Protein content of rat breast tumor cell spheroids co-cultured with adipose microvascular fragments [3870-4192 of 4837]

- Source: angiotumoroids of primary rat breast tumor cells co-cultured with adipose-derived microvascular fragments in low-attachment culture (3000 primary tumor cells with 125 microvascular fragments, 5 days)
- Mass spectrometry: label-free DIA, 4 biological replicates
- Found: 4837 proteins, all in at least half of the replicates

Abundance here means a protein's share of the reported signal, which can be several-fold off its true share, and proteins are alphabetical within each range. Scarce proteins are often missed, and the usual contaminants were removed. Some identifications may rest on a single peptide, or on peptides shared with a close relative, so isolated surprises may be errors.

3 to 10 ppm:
- AABR07008608.1, Ceroid-lipofuscinosis neuronal protein 5
- Abcc3, ATP-binding cassette sub-family C member 3
- Abhd17b, Alpha/beta hydrolase domain-containing protein 17B
- Abitram, Protein Abitram
- Accs, 1-aminocyclopropane-1-carboxylate synthase
- Actr3b, Actin related protein 3B
- Acyp2, Acylphosphatase-2
- Adissp, Adipose-secreted signaling protein
- Ahcyl2, Adenosylhomocysteinase-like 2
- Akap10, A-kinase anchoring protein 10
- Alg1, ALG1, chitobiosyldiphosphodolichol beta-mannosyltransferase
- Amigo1, Amphoterin-induced protein 1
- Ap1ar, Adaptor-related protein complex 1 associated regulatory protein
- Arhgap22, Rho GTPase activating protein 22
- Arih2, RBR-type E3 ubiquitin transferase
- Armc8, Armadillo repeat-containing protein 8
- Armh3, Armadillo-like helical domain containing 3
- Arsk, Arylsulfatase K
- Ascc3, Activating signal cointegrator 1 complex subunit 3
- Atg2a, Autophagy related 2A
- Atp11c, Phospholipid-transporting ATPase
- Atp2b2, Plasma membrane calcium-transporting ATPase 2
- Bach1, BTB domain and CNC homolog 1
- Bcl10, B-cell lymphoma/leukemia 10
- Bnip3, BCL2 interacting protein 3
- Borcs5, BLOC-1-related complex subunit 5
- Bphl, Biphenyl hydrolase like
- Btaf1, B-TFIID TATA-box binding protein associated factor 1
- C2cd2l, C2CD2-like
- C2h1orf52, Similar to RIKEN cDNA 2410004B18
- C5h1orf122, RIKEN cDNA 1110065P20 gene
- Camsap2, Calmodulin-regulated spectrin-associated protein 2
- Ccar1, Cell division cycle and apoptosis regulator 1
- Ccdc167, Coiled-coil domain-containing protein 167
- Ccdc43, Coiled-coil domain-containing protein 43
- Ccdc50, Coiled-coil domain-containing protein 50
- Cd55, CD55 molecule (Cromer blood group)
- Cdc123, Translation initiation factor eIF2 assembly protein
- Cdc34, Cell division cycle 34, ubiqiutin conjugating enzyme
- Cdk2, Cyclin-dependent kinase 2
- Cdk6, Cyclin-dependent kinase 6
- Cdkl2, Cyclin-dependent kinase-like 2
- Cdkn2aip, CDKN2A-interacting protein
- Cep43, Centrosomal protein 43
- Chac2, Putative glutathione-specific gamma-glutamylcyclotransferase 2
- Chst12, Carbohydrate sulfotransferase
- Ciao2b, Cytosolic iron-sulfur assembly component 2B
- Clasp1, Cytoplasmic linker associated protein 1
- Clasp2, CLIP-associating protein 2
- Cmtm6, CKLF-like MARVEL transmembrane domain containing 6
- Cmtr1, Cap-specific mRNA (nucleoside-2'-O-)-methyltransferase 1
- Cog1, Conserved oligomeric Golgi complex subunit 1
- Cog4, Conserved oligomeric Golgi complex subunit 4
- Coro1a, Coronin-1A
- Crbn, Protein cereblon
- Crot, Peroxisomal carnitine O-octanoyltransferase
- Cryzl1, Crystallin zeta like 1
- Ctdnep1, CTD nuclear envelope phosphatase 1
- Ctif, CBP80/20-dependent translation initiation factor
- Custos, Protein CUSTOS
- D2hgdh, D-2-hydroxyglutarate dehydrogenase, mitochondrial
- Dchs1, Protocadherin-16
- Ddx21, Nucleolar RNA helicase 2
- Des, Desmin
- Dhcr24, Delta(24)-sterol reductase
- Dhx36, ATP-dependent DNA/RNA helicase DHX36
- Diaph2, Diaphanous-related formin 2
- Dpcd, Protein DPCD
- Dut, Deoxyuridine 5'-triphosphate nucleotidohydrolase
- Edc3, Enhancer of mRNA-decapping protein 3
- Efr3a, EFR3 homolog A
- Ei24, Etoposide-induced protein 2.4 homolog
- Eif1ad, Probable RNA-binding protein EIF1AD
- Eif2d, Eukaryotic translation initiation factor 2D
- Eif5a2, Eukaryotic translation initiation factor 5A
- Elac2, Zinc phosphodiesterase ELAC protein 2
- Eloa, Elongin-A
- Eml4, EMAP like 4
- Enpp2, Autotaxin
- ENSRNOG00000066358, Nuclear export mediator factor
- ENSRNOG00000070657, SAYSvFN domain-containing protein
- Eogt, EGF domain-specific O-linked N-acetylglucosamine transferase
- Epb41l1, Band 4.1-like protein 1
- Epb41l3, Erythrocyte membrane protein band 4.1-like 3
- Epha2, receptor protein-tyrosine kinase
- Erc1, ELKS/Rab6-interacting/CAST family member 1
- Exosc9, Exosome complex component RRP45
- Fadd, FAS-associated death domain protein
- Fam177a1, Family with sequence similarity 177, member A1
- Fastkd2, FAST kinase domain-containing protein 2, mitochondrial
- Fbxl20, F-box/LRR-repeat protein 20
- Fbxo4, F-box protein 4
- Fcsk, Fucose kinase
- Fermt3, FERM domain containing kindlin 3
- Fip1l1, Pre-mRNA 3'-end-processing factor FIP1
- Fmr1nb, FMR1 neighbor
- Fto, Alpha-ketoglutarate-dependent dioxygenase FTO
- Fzd1, Frizzled-1
- Gbp4, Guanylate binding protein 4
- Gcc1, GRIP and coiled-coil domain containing 1
- Ghdc, GH3 domain containing
- Gmpr, GMP reductase 1
- Gpat4, 1-acylglycerol-3-phosphate O-acyltransferase 6 (Lysophosphatidic acid acyltransferase, zeta)
- Gripap1, GRIP1-associated protein 1
- Gsdma, Gasdermin A
- Gtf2e2, Transcription initiation factor IIE subunit beta
- Heatr5a, HEAT repeat containing 5A
- Heatr5b, HEAT repeat containing 5B
- Hectd1, E3 ubiquitin-protein ligase
- Hgsnat, Heparan-alpha-glucosaminide N-acetyltransferase
- Hsd3b7, 3 beta-hydroxysteroid dehydrogenase type 7
- Htt, Huntingtin
- Ifi35, Interferon-induced protein 35
- Igfbp2, Insulin-like growth factor-binding protein 2
- Igsf8, Immunoglobulin superfamily, member 8
- Ints3, Integrator complex subunit 3
- Ipo11-ps1, Similar to importin 11
- Ipo13, Importin-13
- Irak3, Interleukin-1 receptor-associated kinase 3
- Irak4, Interleukin-1 receptor-associated kinase 4
- Irgq, Immunity-related GTPase Q
- Itfg1, T-cell immunomodulatory protein
- Itgb3, Integrin beta-3
- Itsn2, Intersectin 2
- Jak1, Tyrosine-protein kinase
- Kank2, KN motif and ankyrin repeat domain-containing protein 2
- Kirrel1, Kin of IRRE-like protein 1
- Klc4, Kinesin light chain 4
- Klhdc4, Kelch domain containing 4
- Kpna2, Importin subunit alpha
- Kti12, Protein KTI12 homolog
- Kyat3, Kynurenine--oxoglutarate transaminase 3
- L3hypdh, trans-L-3-hydroxyproline dehydratase
- Lama4, Laminin subunit alpha 4
- Lims2, LIM and senescent cell antigen-like-containing domain protein
- Lman2l, Lectin, mannose-binding 2-like
- Lmbrd2, LMBR1 domain containing 2
- LOC685157, Paired immunoglobin-like type 2 receptor beta, pseudogene 7
- Lrmda, Leucine rich melanocyte differentiation associated
- Lsm14b, LSM family member 14B
- Lsm5, U6 snRNA-associated Sm-like protein LSm5
- Ly96, Lymphocyte antigen 96
- Lyar, Cell growth-regulating nucleolar protein
- Lztfl1, Leucine zipper transcription factor-like protein 1
- Macf1, Microtubule-actin cross-linking factor 1
- Magohb, Mago homolog B, exon junction complex subunit
- Maip1, m-AAA protease-interacting protein 1, mitochondrial
- Man1a2, alpha-1,2-Mannosidase
- Mark2, Serine/threonine-protein kinase MARK2
- Mast4, non-specific serine/threonine protein kinase
- Mcm4, DNA replication licensing factor MCM4
- Mest, Mesoderm-specific transcript homolog protein
- Metap1d, Methionine aminopeptidase
- Mettl9, Methyltransferase like 9
- Mfn1, Mitofusin-1
- Mgat2, Alpha-1,6-mannosyl-glycoprotein 2-beta-N-acetylglucosaminyltransferase
- Mipep, Mitochondrial intermediate peptidase
- Mlf2, Myeloid leukemia factor 2
- Mlst8, Target of rapamycin complex subunit LST8
- Mmp19, Matrix metallopeptidase 19
- Mms19, MMS19 nucleotide excision repair protein
- Mocs3, Adenylyltransferase and sulfurtransferase MOCS3
- Mrfap1, MORF4 family-associated protein 1
- Mrpl23, Large ribosomal subunit protein uL23m
- Mrps15, Small ribosomal subunit protein uS15m
- Mrps21, Mitochondrial ribosomal protein S21
- Mrps30, Mitochondrial ribosomal protein S30
- Mrps33, Mitochondrial ribosomal protein S33
- Mtmr1, Phosphatidylinositol-3,5-bisphosphate 3-phosphatase
- Mtrex, Mtr4 exosome RNA helicase
- Mtx3, Metaxin
- Mxra8, Matrix remodeling-associated protein 8
- Myd88, Myeloid differentiation primary response protein MyD88
- Myef2, Myelin expression factor 2
- Naaa, N-acylethanolamine-hydrolyzing acid amidase
- Nab1, NGFI-A-binding protein 1
- Nbas, NBAS subunit of NRZ tethering complex
- Nccrp1, NCCRP1, F-box associated domain containing
- Ndel1, Nuclear distribution protein nudE-like 1
- Ndrg3, Protein NDRG3
- Ndufa10, NADH dehydrogenase [ubiquinone] 1 alpha subcomplex subunit 10, mitochondrial
- Ndufaf3, NADH dehydrogenase [ubiquinone] 1 alpha subcomplex assembly factor 3
- Ndufs7, NADH dehydrogenase [ubiquinone] iron-sulfur protein 7, mitochondrial
- Nelfa, Negative elongation factor complex member A
- Nhp2, Ribonucloprotein
- Nif3l1, NIF3-like protein 1
- Nle1, Notchless protein homolog 1
- Nlrp3, NACHT, LRR and PYD domains-containing protein 3
- Nrp2, Neuropilin-2
- Nub1, Negative regulator of ubiquitin-like proteins 1
- Nup205, Nucleoporin 205
- Nup37, Nucleoporin 37
- Nup58, Nucleoporin p58/p45
- Oasl, 2'-5'-oligoadenylate synthase-like protein 1
- Ogn, Osteoglycin
- Ormdl3, ORM1-like protein 3
- Oxr1, Oxidation resistance protein 1
- P80349, Fuctinin-3
- Pafah2, Platelet-activating factor acetylhydrolase 2, cytoplasmic
- Pbx1, PBX homeobox 1
- Pcdh1, Protocadherin 1
- Pdcd2, Programmed cell death protein 2
- Peak1, Pseudopodium-enriched atypical kinase 1
- Pex13, Peroxisomal membrane protein PEX13
- Pgm2l1, Phosphoglucomutase 2-like 1
- Phf6, PHD finger protein 6
- Pi4k2b, Phosphatidylinositol 4-kinase type 2-beta
- Pi4kb, Phosphatidylinositol 4-kinase beta
- Pigx, GPI alpha-1,4-mannosyltransferase I, stabilizing subunit
- Pik3c3, Phosphatidylinositol 3-kinase catalytic subunit type 3
- Pik3ca, Phosphatidylinositol 4,5-bisphosphate 3-kinase catalytic subunit alpha isoform
- Pisd, Phosphatidylserine decarboxylase proenzyme, mitochondrial
- Pla2g6, 85/88 kDa calcium-independent phospholipase A2
- Plrg1, Pleiotropic regulator 1
- Pnkp, Polynucleotide kinase 3'-phosphatase
- Polr2a, DNA-directed RNA polymerase subunit
- Ppig, Peptidyl-prolyl cis-trans isomerase G
- Ppil2, RING-type E3 ubiquitin transferase
- Ppm1l, Protein phosphatase, Mg2+/Mn2+ dependent, 1L
- Ppp1r11, E3 ubiquitin-protein ligase PPP1R11
- Ppp6r2, Protein phosphatase 6, regulatory subunit 2
- Prpf3, U4/U6 small nuclear ribonucleoprotein Prp3
- Pten, Phosphatidylinositol 3,4,5-trisphosphate 3-phosphatase and dual-specificity protein phosphatase PTEN
- Ptk2, Focal adhesion kinase 1
- Ptprc, Receptor-type tyrosine-protein phosphatase C
- Pus1, Pseudouridylate synthase 1 homolog
- Pygo2, Pygopus family PHD finger 2
- Pyurf, Protein preY, mitochondrial
- Rab27b, Ras-related protein Rab-27B
- Rab28, Ras-related protein Rab-28
- Rabep1, Rab GTPase-binding effector protein 1
- Rad21, RAD21 cohesin complex component
- Rap2a, Ras-related protein Rap-2
- Rbbp6, RB binding protein 6, ubiquitin ligase
- Rbm10, RNA-binding protein 10
- Rbp7, Retinol binding protein 7
- Retreg3, Fam134c protein
- RGD1310429, Similar to Protein Njmu-R1
- Ric8a, Chaperone Ric-8A
- Rint1, RAD50 interactor 1
- Rmc1, Regulator of MON1-CCZ1
- Rnase4, Ribonuclease 4
- Rnf126, RING-type E3 ubiquitin transferase
- Rnf2, E3 ubiquitin-protein ligase RING2
- Rpa2, Replication protein A 32 kDa subunit
- Rpp30, Ribonuclease P/MRP subunit p30
- Rptor, Regulatory associated protein of MTOR, complex 1
- Rpusd2, RNA pseudouridine synthase domain containing 2
- Rtn4ip1, Reticulon 4 interacting protein 1
- Saraf, Store-operated calcium entry-associated regulatory factor
- Sars2, serine--tRNA ligase
- Sash1, SAM and SH3 domain containing 1
- Scrn2, Secernin-2
- Sdc1, Syndecan-1
- Sec14l2, SEC14-like protein 2
- Selenop, Selenoprotein P
- Serinc3, Serine incorporator 3
- Serpina3n, Serine protease inhibitor A3N
- Serpinb13, Serpin family B member 13
- Sh2b1, SH2B adapter protein 1
- Slc1a4, Amino acid transporter
- Slc30a5, Zinc transporter
- Slc36a1, Proton-coupled amino acid transporter 1
- Slc39a14, Solute carrier family 39 member 14
- Slc39a6, Zinc transporter ZIP6
- Slc4a1ap, Solute carrier family 4 member 1 adaptor protein
- Smad4, Mothers against decapentaplegic homolog 4
- Smc1a, Structural maintenance of chromosomes protein 1A
- Smpdl3b, Acid sphingomyelinase-like phosphodiesterase
- Smu1, WD40 repeat-containing protein SMU1
- Snrnp70, U1 small nuclear ribonucleoprotein 70 kDa
- Snw1, SNW domain-containing protein 1
- Snx8, Sorting nexin 8
- Sp1, Transcription factor Sp1
- Spag7, Sperm-associated antigen 7
- Spata5, Spermatogenesis associated 5
- Srr, Serine racemase
- Stambp, STAM-binding protein
- Ston1, Stonin-1
- Stxbp5, Syntaxin-binding protein 5
- Sun2, Sad1 and UNC84 domain containing 2
- Sypl2, Mitsugumin29
- Tbc1d20, TBC1 domain family, member 20
- Tbcel, Tubulin-specific chaperone cofactor E-like protein
- Tbl1xr1, TBL1X receptor 1
- Tcf25, Ribosome quality control complex subunit TCF25
- Tcof1, Treacle ribosome biogenesis factor 1
- Thrap3, Thyroid hormone receptor-associated protein 3
- Tle3, Transducin-like enhancer protein 3
- Tmem181, Transmembrane protein 181
- Tmem205, Transmembrane protein 205
- Tmem41b, Transmembrane protein 41B
- Tmppe, Transmembrane protein with metallophosphoesterase domain
- Tmub1, Transmembrane and ubiquitin-like domain-containing protein 1
- Tnfaip2, TNF alpha induced protein 2
- Tns1, Tensin 1
- Tor2a, Torsin-2A
- Tp53rkb, non-specific serine/threonine protein kinase
- Tpr, Nucleoprotein TPR
- Tradd, Tumor necrosis factor receptor type 1-associated DEATH domain protein
- Traf2, TNF receptor-associated factor
- Trmu, Mitochondrial tRNA-specific 2-thiouridylase 1
- Ttc7a, Tetratricopeptide repeat domain 7A
- Ttyh3, Protein tweety homolog
- Ubap1, Ubiquitin-associated protein 1
- Ube2o, Ubiquitin-conjugating enzyme E2O
- Ubl7, Ubiquitin-like 7
- Ubp1, Upstream binding protein 1
- Ubr1, E3 ubiquitin-protein ligase
- Ubr2, E3 ubiquitin-protein ligase
- Unc93b1, Unc-93 homolog B1, TLR signaling regulator
- Vamp2, Vesicle-associated membrane protein 2
- Vhl, von Hippel-Lindau disease tumor suppressor
- Vipas39, Spermatogenesis-defective protein 39 homolog
- Vps37a, VPS37A subunit of ESCRT-I
- Vps37b, VPS37B subunit of ESCRT-I
- Vps50, Syndetin
- Wdr45, WD repeat domain phosphoinositide-interacting protein 4
- Wdr48, WD repeat-containing protein 48
- Wdr70, WD repeat-containing protein 70
- Ythdf1, YTH domain-containing family protein
- Zdhhc3, Palmitoyltransferase ZDHHC3
- Zfp428, Zinc finger protein 428